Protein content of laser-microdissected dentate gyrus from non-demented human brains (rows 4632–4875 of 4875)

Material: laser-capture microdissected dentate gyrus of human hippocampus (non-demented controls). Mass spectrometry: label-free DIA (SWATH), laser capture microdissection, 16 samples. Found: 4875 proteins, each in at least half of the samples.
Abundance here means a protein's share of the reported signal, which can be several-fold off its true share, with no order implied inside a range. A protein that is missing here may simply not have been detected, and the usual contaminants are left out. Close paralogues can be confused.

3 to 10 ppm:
Protein AAR2 homolog (AAR2); Tyrosine-protein kinase ABL2 (ABL2); Acetylcholinesterase (ACHE); Peroxisomal acyl-coenzyme A oxidase 3 (ACOX3); N-acyl-aromatic-L-amino acid amidohydrolase (carboxylate-forming) (ACY3); Adhesion G-protein coupled receptor G1 (ADGRG1); A-kinase anchor protein 11 (AKAP11); Ankyrin repeat and LEM domain-containing protein 2 (ANKLE2); Anillin (ANLN); Anoctamin-6 (ANO6); Anthrax toxin receptor 1 (ANTXR1); AP-5 complex subunit beta-1 (AP5B1); AP-5 complex subunit zeta-1 (AP5Z1); Apolipoprotein B-100 (APOB); Arginase-2, mitochondrial (ARG2); E3 ubiquitin-protein ligase ARIH2 (ARIH2); Arylsulfatase A (ARSA); Autophagy-related protein 13 (ATG13); Ataxin-1-like (ATXN1L); BBSome complex member BBS1 (BBS1); Biglycan (BGN); Ribosome biogenesis protein BMS1 homolog (BMS1); BTB/POZ domain-containing protein 9 (BTBD9); Butyrophilin subfamily 2 member A1 (BTN2A1); Uncharacterized protein C1orf198 (C1orf198); UPF0598 protein C8orf82 (C8orf82); Voltage-dependent calcium channel gamma-8 subunit (CACNG8); Girdin (CCDC88A); Centriolar coiled-coil protein of 110 kDa (CCP110); CD109 antigen (CD109).
CUGBP Elav-like family member 6 (CELF6); CGG triplet repeat-binding protein 1 (CGGBP1); Probable cytosolic iron-sulfur protein assembly protein CIAO1 (CIAO1); Protein capicua homolog (CIC); NADPH-dependent 3-demethoxyubiquinone 3-hydroxylase, mitochondrial (COQ7); Copine-7 (CPNE7); Copine-8 (CPNE8); Cleavage and polyadenylation specificity factor subunit 4 (CPSF4); Homeobox protein cut-like 1 (CUX1); ATP-dependent RNA helicase DDX51 (DDX51); Desmin (DES); Probable ATP-dependent RNA helicase DHX40 (DHX40); Dynein axonemal assembly factor 9 (DNAAF9); DnaJ homolog subfamily C member 17 (DNAJC17); Dedicator of cytokinesis protein 11 (DOCK11); Dedicator of cytokinesis protein 7 (DOCK7); Dedicator of cytokinesis protein 9 (DOCK9); Dolichol kinase (DOLK); Protein DOP1A (DOP1A); Dipeptidyl peptidase 9 (DPP9); Dual specificity protein phosphatase 22 (DUSP22); EH domain-containing protein 4 (EHD4); Elongator complex protein 4 (ELP4); Protein 4.1 (EPB41); Epidermal growth factor receptor kinase substrate 8 (EPS8); Exosome complex component RRP43 (EXOSC8); Coagulation factor XIII A chain (F13A1); Protein FAM118A (FAM118A); Protein FAM118B (FAM118B); Protein FAM50B (FAM50B).
Fructose-1,6-bisphosphatase 1 (FBP1); F-box/LRR-repeat protein 15 (FBXL15); Acyl-coenzyme A diphosphatase FITM2 (FITM2); Formin-like protein 1 (FMNL1); Protein furry homolog-like (FRYL); Vitamin K-dependent gamma-carboxylase (GGCX); mRNA export factor GLE1 (GLE1); Glycine receptor subunit beta (GLRB); Guanine nucleotide-binding protein subunit beta-4 (GNB4); Golgi phosphoprotein 3 (GOLPH3); Golgi SNAP receptor complex member 2 (GOSR2); Alanine aminotransferase 2 (GPT2); GSK3B-interacting protein (GSKIP); GTP-binding protein 10 (GTPBP10); Haloacid dehalogenase-like hydrolase domain-containing 5 (HDHD5); 3-keto-steroid reductase/17-beta-hydroxysteroid dehydrogenase 7 (HSD17B7); Heat shock protein beta-6 (HSPB6); Serine protease HTRA1 (HTRA1); Hyccin 2 (HYCC2); Immunoglobulin heavy variable 3-7 (IGHV3-7); Interleukin-6 receptor subunit beta (IL6ST); Inosine-5'-monophosphate dehydrogenase 1 (IMPDH1); Inverted formin-2 (INF2); Insulin receptor (INSR); Inositol 1,4,5-triphosphate receptor associated 2 (IRAG2); Interferon regulatory factor 2-binding protein 2 (IRF2BP2); Integrin alpha-2 (ITGA2); Kv channel-interacting protein 4 (KCNIP4); UPF0606 protein KIAA1549L (KIAA1549L); Kinase D-interacting substrate of 220 kDa (KIDINS220).
Kinase suppressor of Ras 2 (KSR2); EKC/KEOPS complex subunit LAGE3 (LAGE3); Laminin subunit alpha-4 (LAMA4); DNA ligase 4 (LIG4); LIM and cysteine-rich domains protein 1 (LMCD1); Leucine-rich repeat and calponin homology domain-containing protein 2 (LRCH2); Leucine-rich repeat transmembrane neuronal protein 4 (LRRTM4); Lactotransferrin (LTF); Glycoprotein endo-alpha-1,2-mannosidase-like protein (MANEAL); Mitogen-activated protein kinase kinase kinase 7 (MAP3K7); MAP kinase-activated protein kinase 2 (MAPKAPK2); Mitochondrial antiviral-signaling protein (MAVS); Methyl-CpG-binding domain protein 3 (MBD3); Guanine nucleotide exchange factor DBS (MCF2L); DNA replication licensing factor MCM6 (MCM6); Mediator of RNA polymerase II transcription subunit 4 (MED4); Major facilitator superfamily domain-containing protein 6 (MFSD6); Mitochondrial intermediate peptidase (MIPEP); Methylmalonic aciduria type A protein, mitochondrial (MMAA); Multiple myeloma tumor-associated protein 2 (MMTAG2); CDK-activating kinase assembly factor MAT1 (MNAT1); Myeloid cell nuclear differentiation antigen (MNDA); Modulator of apoptosis 1 (MOAP1); DNA-3-methyladenine glycosylase (MPG); Methylthioribose-1-phosphate isomerase (MRI1); Large ribosomal subunit protein uL29m (MRPL47); Large ribosomal subunit protein mL48 (MRPL48); Large ribosomal subunit protein mL49 (MRPL49); Large ribosomal subunit protein mL65 (MRPS30); Mitochondrial amidoxime-reducing component 1 (MTARC1).
Methylenetetrahydrofolate reductase (NADPH) (MTHFR); Phosphatidylinositol-3,5-bisphosphate 3-phosphatase MTMR3 (MTMR3); Unconventional myosin-Ic (MYO1C); Unconventional myosin-Id (MYO1D); Nck-associated protein 1-like (NCKAP1L); Nuclear receptor coactivator 2 (NCOA2); Neuroligin-1 (NLGN1); Nucleoplasmin-2 (NPM2); GATOR1 complex protein NPRL3 (NPRL3); Cytosolic Fe-S cluster assembly factor NUBP2 (NUBP2); Nucleoporin NUP42 (NUP42); Nucleoredoxin (NXN); Prolyl 3-hydroxylase OGFOD1 (OGFOD1); Serine/threonine-protein kinase PAK 4 (PAK4); Phosphoenolpyruvate carboxykinase [GTP], mitochondrial (PCK2); Pleckstrin homology-like domain family B member 1 (PHLDB1); Membrane-associated phosphatidylinositol transfer protein 3 (PITPNM3); Serine/threonine-protein kinase N1 (PKN1); Plakophilin-2 (PKP2); Phospholipase D2 (PLD2); Podocalyxin-like protein 2 (PODXL2); DNA-directed RNA polymerase III subunit RPC2 (POLR3B); Protein phosphatase 1 regulatory subunit 37 (PPP1R37); Serine/threonine-protein phosphatase 2A 65 kDa regulatory subunit A beta isoform (PPP2R1B); PR domain zinc finger protein 10 (PRDM10); PR domain zinc finger protein 8 (PRDM8); Mitochondrial ribonuclease P catalytic subunit (PRORP); Prostaglandin F2 receptor negative regulator (PTGFRN); Ras GTPase-activating protein 2 (RASA2); Probable RNA-binding protein 19 (RBM19).
RNA-binding protein 28 (RBM28); Rho-related GTP-binding protein RhoQ (RHOQ); Rapamycin-insensitive companion of mTOR (RICTOR); RAB7A-interacting MON1-CCZ1 complex subunit 1 (RIMOC1); Ribonuclease H2 subunit A (RNASEH2A); Histone deacetylase complex subunit SAP130 (SAP130); Splicing factor, arginine/serine-rich 19 (SCAF1); Protein-associating with the carboxyl-terminal domain of ezrin (SCYL3); 45 kDa calcium-binding protein (SDF4); Protein transport protein Sec61 subunit alpha isoform 1 (SEC61A1); Neuroserpin (SERPINI1); Splicing factor, suppressor of white-apricot homolog (SFSWAP); Nucleotide exchange factor SIL1 (SIL1); NAD-dependent protein deacylase sirtuin-5, mitochondrial (SIRT5); Mitochondrial S-adenosylmethionine carrier protein (SLC25A26); Solute carrier family 25 member 44 (SLC25A44); Proton-coupled zinc antiporter SLC30A5 (SLC30A5); Zinc transporter ZIP12 (SLC39A12); SLIT and NTRK-like protein 1 (SLITRK1); Sorting nexin-14 (SNX14); Sorting nexin-19 (SNX19); Sine oculis-binding protein homolog (SOBP); Spatacsin (SPG11); Sphingosine kinase 2 (SPHK2); Serine palmitoyltransferase 2 (SPTLC2); Sequestosome-1 (SQSTM1); Serine/arginine-rich splicing factor 12 (SRSF12); Metalloreductase STEAP2 (STEAP2); Synaptotagmin-6 (SYT6); Transcription initiation factor TFIID subunit 6 (TAF6).
Tectonin beta-propeller repeat-containing protein 1 (TECPR1); Transmembrane protein 14C (TMEM14C); Target of EGR1 protein 1 (TOE1); Tubulin polyglutamylase complex subunit 1 (TPGS1); tRNA (guanine(27)-N(2))-dimethyltransferase (TRMT1L); Testis-specific Y-encoded-like protein 2 (TSPYL2); Testis-specific Y-encoded-like protein 5 (TSPYL5); Tetratricopeptide repeat protein 38 (TTC38); Transthyretin (TTR); UDP-N-acetylhexosamine pyrophosphorylase (UAP1); Nucleolar pre-ribosomal-associated protein 1 (URB1); Vesicle transport protein USE1 (USE1); Something about silencing protein 10 (UTP3); Protein UXT (UXT); Vacuolar protein sorting-associated protein 37A (VPS37A); WD repeat-containing protein 20 (WDR20); YEATS domain-containing protein 4 (YEATS4); Protein YIPF5 (YIPF5); Zinc finger CCHC domain-containing protein 12 (ZCCHC12); Zinc finger protein ZFPM1 (ZFPM1); Zinc fingers and homeoboxes protein 3 (ZHX3); Zinc finger protein 318 (ZNF318); Zinc finger protein 512B (ZNF512B); E3 ubiquitin-protein ligase ZNF598 (ZNF598); Zinc finger protein 687 (ZNF687).

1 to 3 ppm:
Alpha-aminoadipic semialdehyde synthase, mitochondrial (AASS); ATP-binding cassette sub-family C member 4 (ABCC4); Dol-P-Man:Man(7)GlcNAc(2)-PP-Dol alpha-1,6-mannosyltransferase (ALG12); Apolipoprotein L2 (APOL2); Zinc-alpha-2-glycoprotein (AZGP1); Chromobox protein homolog 6 (CBX6); Coiled-coil domain-containing protein 149 (CCDC149); CCHC-type zinc finger nucleic acid binding protein (CNBP); Cullin-9 (CUL9); Elongator complex protein 6 (ELP6); Band 4.1-like protein 5 (EPB41L5); DNA excision repair protein ERCC-5 (ERCC5); ESF1 homolog (ESF1); Protein FAM131A (FAM131A); Protein FAM91A1 (FAM91A1); F-box/WD repeat-containing protein 11 (FBXW11); Transcriptional repressor p66-alpha (GATAD2A); Guanine nucleotide-binding protein subunit beta-like protein 1 (GNB1L); IgLON family member 5 (IGLON5); Ubiquitin-like protein ISG15 (ISG15); Kelch-like protein 11 (KLHL11); La-related protein 4 (LARP4); Legumain (LGMN); DNA ligase 1 (LIG1); Mediator of DNA damage checkpoint protein 1 (MDC1); Nucleoplasmin-3 (NPM3); Plastin-1 (PLS1); Protein phosphatase inhibitor 2 (PPP1R2/PPP1R2B); SAGA-associated factor 29 (SGF29).
TAF6-like RNA polymerase II p300/CBP-associated factor-associated factor 65 kDa subunit 6L (TAF6L); Transmembrane protein 163 (TMEM163); TELO2-interacting protein 1 homolog (TTI1); Vang-like protein 2 (VANGL2); GATOR2 complex protein WDR59 (WDR59); Exportin-4 (XPO4); Zinc finger and BTB domain-containing protein 7A (ZBTB7A); Zinc finger CCCH domain-containing protein 6 (ZC3H6); Zinc finger protein 316 (ZNF316); NFX1-type zinc finger-containing protein 1 (ZNFX1).